# FXR1 – fragile X mental retardation, autosomal homolog 1 in Equus caballus [ENSECAP00000006136]

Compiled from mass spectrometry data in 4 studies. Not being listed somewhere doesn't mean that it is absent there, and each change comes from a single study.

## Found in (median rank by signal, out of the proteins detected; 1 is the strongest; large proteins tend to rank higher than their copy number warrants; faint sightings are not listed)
left atrium — #1000 of 3500 (2 studies, 680 to 1400)
left ventricle — #1300 of 4500 (1 study)
right ventricle — #1300 of 4600 (1 study)
right atrium — #1500 of 4800 (1 study)
myofibroblasts — #1200 of 3200 (1 study)
articular cartilage — #1200 of 3000 (1 study)